**TG 16:0_8:0_12:0**

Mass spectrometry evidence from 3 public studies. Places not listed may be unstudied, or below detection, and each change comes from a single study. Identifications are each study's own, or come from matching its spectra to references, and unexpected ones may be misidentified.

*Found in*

* superior frontal grey matter (Homo sapiens)  1 study
* superior frontal white matter (Homo sapiens)  1 study
* superior parietal grey matter (Homo sapiens)  1 study
* superior parietal white matter (Homo sapiens)  1 study
* blood plasma (Homo sapiens)  1 study
* lung (Mus musculus)  1 study
* lung (Mus musculus with Mycobacterium tuberculosis)  1 study